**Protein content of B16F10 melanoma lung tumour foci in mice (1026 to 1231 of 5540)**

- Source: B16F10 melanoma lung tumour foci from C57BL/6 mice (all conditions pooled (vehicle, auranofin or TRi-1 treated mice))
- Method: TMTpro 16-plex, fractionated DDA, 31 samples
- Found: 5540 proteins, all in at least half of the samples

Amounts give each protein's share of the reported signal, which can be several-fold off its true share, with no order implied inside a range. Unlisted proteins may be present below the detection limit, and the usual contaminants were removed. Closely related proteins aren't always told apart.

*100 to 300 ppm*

| Gene | Description |
| --- | --- |
| Acot9/Acot10 | Acyl-coenzyme A thioesterase 9, mitochondrial |
| Acsf2 | Medium-chain acyl-CoA ligase ACSF2, mitochondrial |
| Acsl4 | Long-chain-fatty-acid--CoA ligase 4 |
| Acsl5 | Long-chain-fatty-acid--CoA ligase 5 |
| Amdhd2 | N-acetylglucosamine-6-phosphate deacetylase |
| Ap1g1 | AP-1 complex subunit gamma-1 |
| Apeh | Acylamino-acid-releasing enzyme |
| Apoa4 | Apolipoprotein A-IV |
| Arrb1 | Beta-arrestin-1 |
| Asns | Asparagine synthetase [glutamine-hydrolyzing] |
| Atox1 | Copper transport protein ATOX1 |
| Atp2b1 | Plasma membrane calcium-transporting ATPase 1 |
| Atp5mg | ATP synthase F(0) complex subunit g, mitochondrial |
| Atp6v0a1 | V-type proton ATPase 116 kDa subunit a 1 |
| Atp6v1c1 | V-type proton ATPase subunit C 1 |
| Atp6v1h | V-type proton ATPase subunit H |
| Aup1 | Lipid droplet-regulating VLDL assembly factor AUP1 |
| Bag6 | Large proline-rich protein BAG6 |
| Bcat2 | Branched-chain-amino-acid aminotransferase, mitochondrial |
| Bclaf1 | Bcl-2-associated transcription factor 1 |
| Blvra | Biliverdin reductase A |
| Blvrb | Flavin reductase (NADPH) |
| Brk1 | Protein BRICK1 |
| C4b | Complement C4-B |
| Cab39 | Calcium-binding protein 39 |
| Capg | Macrophage-capping protein |
| Capns1 | Calpain small subunit 1 |
| Cd44 | CD44 antigen |
| Cd9 | CD9 antigen |
| Ces1c | Carboxylesterase 1C |
| Chmp1b1 | Charged multivesicular body protein 1B1 |
| Chmp2a | Charged multivesicular body protein 2a |
| Cldn18 | Claudin-18 |
| Cnot1 | CCR4-NOT transcription complex subunit 1 |
| Col4a3 | Collagen alpha-3(IV) chain |
| Cops2 | COP9 signalosome complex subunit 2 |
| Cox7b | Cytochrome c oxidase subunit 7B, mitochondrial |
| Cp | Ceruloplasmin |
| Cpne1 | Copine-1 |
| Cpsf6 | Cleavage and polyadenylation specificity factor subunit 6 |
| Cpt1a | Carnitine O-palmitoyltransferase 1, liver isoform |
| Crmp1 | Dihydropyrimidinase-related protein 1 |
| Cul1 | Cullin-1 |
| Cyria | CYFIP-related Rac1 interactor A |
| Cyrib | CYFIP-related Rac1 interactor B |
| Diaph1 | Protein diaphanous homolog 1 |
| Dnaja2 | DnaJ homolog subfamily A member 2 |
| Dnajc7 | DnaJ homolog subfamily C member 7 |
| Dnmt1 | DNA (cytosine-5)-methyltransferase 1 |
| Dnpep | Aspartyl aminopeptidase |
| Dpysl3 | Dihydropyrimidinase-related protein 3 |
| Echdc1 | Ethylmalonyl-CoA decarboxylase |
| Eea1 | Early endosome antigen 1 |
| Eif2s2 | Eukaryotic translation initiation factor 2 subunit 2 |
| Eif3f | Eukaryotic translation initiation factor 3 subunit F |
| Eif4g2 | Eukaryotic translation initiation factor 4 gamma 2 |
| Eif5 | Eukaryotic translation initiation factor 5 |
| Eloc | Elongin-C |
| Eng | Endoglin |
| Erlin2 | Erlin-2 |
| Esam | Endothelial cell-selective adhesion molecule |
| Esd | S-formylglutathione hydrolase |
| Etfdh | Electron transfer flavoprotein-ubiquinone oxidoreductase, mitochondrial |
| F11r | Junctional adhesion molecule A |
| Farsa | Phenylalanine--tRNA ligase alpha subunit |
| Farsb | Phenylalanine--tRNA ligase beta subunit |
| Fgd5 | FYVE, RhoGEF and PH domain-containing protein 5 |
| Flot2 | Flotillin-2 |
| Fus | RNA-binding protein FUS |
| Gatd3 | Glutamine amidotransferase-like class 1 domain-containing protein 3, mitochondrial |
| Glrx3 | Glutaredoxin-3 |
| Gmps | GMP synthase [glutamine-hydrolyzing] |
| Gna11 | Guanine nucleotide-binding protein subunit alpha-11 |
| Gna13 | Guanine nucleotide-binding protein subunit alpha-13 |
| Gnb1 | Guanine nucleotide-binding protein G(I)/G(S)/G(T) subunit beta-1 |
| Gnpda1 | Glucosamine-6-phosphate deaminase 1 |
| Gps1 | COP9 signalosome complex subunit 1 |
| Gpx3 | Glutathione peroxidase 3 |
| Grn | Progranulin |
| Gstt3 | Glutathione S-transferase theta-3 |
| Gucy1b1 | Guanylate cyclase soluble subunit beta-1 |
| H1-1 | Histone H1.1 |
| H2-K1 | H-2 class I histocompatibility antigen, K-W28 alpha chain |
| Hdac1 | Histone deacetylase 1 |
| Hexa | Beta-hexosaminidase subunit alpha |
| Hint1 | Adenosine 5'-monophosphoramidase HINT1 |
| Hip1 | Huntingtin-interacting protein 1 |
| Hmgn2 | Non-histone chromosomal protein HMG-17 |
| Hsd17b10 | 3-hydroxyacyl-CoA dehydrogenase type-2 |
| Hspa12b | Heat shock 70 kDa protein 12B |
| Huwe1 | E3 ubiquitin-protein ligase HUWE1 |
| Iars2 | Isoleucine--tRNA ligase, mitochondrial |
| Ide | Insulin-degrading enzyme |
| Idh3g | Isocitrate dehydrogenase [NAD] subunit gamma 1, mitochondrial |
| Ifi211 | Interferon-activable protein 211 |
| Ifit3 | Interferon-induced protein with tetratricopeptide repeats 3 |
| Impa1 | Inositol monophosphatase 1 |
| Itgav | Integrin alpha-V |
| Itsn2 | Intersectin-2 |
| Lamp2 | Lysosome-associated membrane glycoprotein 2 |
| Lbr | Delta(14)-sterol reductase LBR |
| Lman2 | Vesicular integral-membrane protein VIP36 |
| Lrpap1 | Alpha-2-macroglobulin receptor-associated protein |
| Luc7l2 | Putative RNA-binding protein Luc7-like 2 |
| M6pr | Cation-dependent mannose-6-phosphate receptor |
| Man2a1 | Alpha-mannosidase 2 |
| Manf | Mesencephalic astrocyte-derived neurotrophic factor |
| Mapt | Microtubule-associated protein tau |
| Mcm2 | DNA replication licensing factor MCM2 |
| Mesd | LRP chaperone MESD |
| Mfap4 | Microfibril-associated glycoprotein 4 |
| Mgll | Monoglyceride lipase |
| Mical1 | [F-actin]-monooxygenase MICAL1 |
| Mlec | Malectin |
| Mme | Neprilysin |
| Mogs | Mannosyl-oligosaccharide glucosidase |
| Mtarc2 | Mitochondrial amidoxime reducing component 2 |
| Mtpn | Myotrophin |
| Myo18a | Unconventional myosin-XVIIIa |
| Myo6 | Unconventional myosin-VI |
| Myo7a | Unconventional myosin-VIIa |
| Napa | Alpha-soluble NSF attachment protein |
| Nceh1 | Neutral cholesterol ester hydrolase 1 |
| Ndufb1 | NADH dehydrogenase [ubiquinone] 1 beta subcomplex subunit 1 |
| Ndufv2 | NADH dehydrogenase [ubiquinone] flavoprotein 2, mitochondrial |
| Npc2 | NPC intracellular cholesterol transporter 2 |
| Nsun2 | RNA cytosine C(5)-methyltransferase NSUN2 |
| Nup93 | Nuclear pore complex protein Nup93 |
| Ola1 | Obg-like ATPase 1 |
| Opa1 | Dynamin-like GTPase OPA1, mitochondrial |
| Ostf1 | Osteoclast-stimulating factor 1 |
| P4ha1 | Prolyl 4-hydroxylase subunit alpha-1 |
| Pafah1b1 | Platelet-activating factor acetylhydrolase IB subunit beta |
| Pak2 | Serine/threonine-protein kinase PAK 2 |
| Pcca | Propionyl-CoA carboxylase alpha chain, mitochondrial |
| Pdcd11 | Protein RRP5 homolog |
| Pdxdc1 | Pyridoxal-dependent decarboxylase domain-containing protein 1 |
| Pdxk | Pyridoxal kinase |
| Pebp1 | Phosphatidylethanolamine-binding protein 1 |
| Pgls | 6-phosphogluconolactonase |
| Pgm2 | Phosphopentomutase |
| Phf5a | PHD finger-like domain-containing protein 5A |
| Plaa | Phospholipase A-2-activating protein |
| Plcb3 | 1-phosphatidylinositol 4,5-bisphosphate phosphodiesterase beta-3 |
| Pmpca | Mitochondrial-processing peptidase subunit alpha |
| Ppp1r7 | Protein phosphatase 1 regulatory subunit 7 |
| Prdx3 | Thioredoxin-dependent peroxide reductase, mitochondrial |
| Prkcd | Protein kinase C delta type |
| Psmd14 | 26S proteasome non-ATPase regulatory subunit 14 |
| Psmd5 | 26S proteasome non-ATPase regulatory subunit 5 |
| Ptgfrn | Prostaglandin F2 receptor negative regulator |
| Q91V76 | Ester hydrolase C11orf54 homolog |
| Rab21 | Ras-related protein Rab-21 |
| Rab32 | Ras-related protein Rab-32 |
| Rala | Ras-related protein Ral-A |
| Ralb | Ras-related protein Ral-B |
| Ranbp2 | E3 SUMO-protein ligase RanBP2 |
| Rangap1 | Ran GTPase-activating protein 1 |
| Rasip1 | Ras-interacting protein 1 |
| Rbm39 | RNA-binding protein 39 |
| Rock2 | Rho-associated protein kinase 2 |
| Rpl36 | Large ribosomal subunit protein eL36 |
| Rpl37a | Large ribosomal subunit protein eL43 |
| Rplp2 | Large ribosomal subunit protein P2 |
| Rps26 | Small ribosomal subunit protein eS26 |
| Rps27 | Small ribosomal subunit protein eS27 |
| Rras | Ras-related protein R-Ras |
| S100a4 | Protein S100-A4 |
| Samm50 | Sorting and assembly machinery component 50 homolog |
| Scp2 | Sterol carrier protein 2 |
| Sec22b | Vesicle-trafficking protein SEC22b |
| Septin11 | Septin-11 |
| Sftpa1 | Pulmonary surfactant-associated protein A |
| Sfxn3 | Sideroflexin-3 |
| Slc25a1 | Tricarboxylate transport protein, mitochondrial |
| Slc25a13 | Electrogenic aspartate/glutamate antiporter SLC25A13, mitochondrial |
| Slk | STE20-like serine/threonine-protein kinase |
| Snrpa | U1 small nuclear ribonucleoprotein A |
| Snu13 | NHP2-like protein 1 |
| Snx5 | Sorting nexin-5 |
| Sort1 | Sortilin |
| Srm | Spermidine synthase |
| Stxbp2 | Syntaxin-binding protein 2 |
| Sub1 | Activated RNA polymerase II transcriptional coactivator p15 |
| Sumo2 | Small ubiquitin-related modifier 2 |
| Tagln | Transgelin |
| Tardbp | TAR DNA-binding protein 43 |
| Tecpr1 | Tectonin beta-propeller repeat-containing protein 1 |
| Tinagl1 | Tubulointerstitial nephritis antigen-like |
| Tmed10 | Transmembrane emp24 domain-containing protein 10 |
| Tmx3 | Protein disulfide-isomerase TMX3 |
| Tnpo1 | Transportin-1 |
| Tpp1 | Tripeptidyl-peptidase 1 |
| Tubb5 | Tubulin beta-5 chain |
| Twf1 | Twinfilin-1 |
| Txndc5 | Thioredoxin domain-containing protein 5 |
| Txnl1 | Thioredoxin-like protein 1 |
| Ube2l3 | Ubiquitin-conjugating enzyme E2 L3 |
| Unc45a | Protein unc-45 homolog A |
| Vapb | Vesicle-associated membrane protein-associated protein B |
| Vps13c | Intermembrane lipid transfer protein VPS13C |
| Vps26a | Vacuolar protein sorting-associated protein 26A |
| Vps29 | Vacuolar protein sorting-associated protein 29 |
| Vps4b | Vacuolar protein sorting-associated protein 4B |
| Vta1 | Vacuolar protein sorting-associated protein VTA1 homolog |
| Zranb2 | Zinc finger Ran-binding domain-containing protein 2 |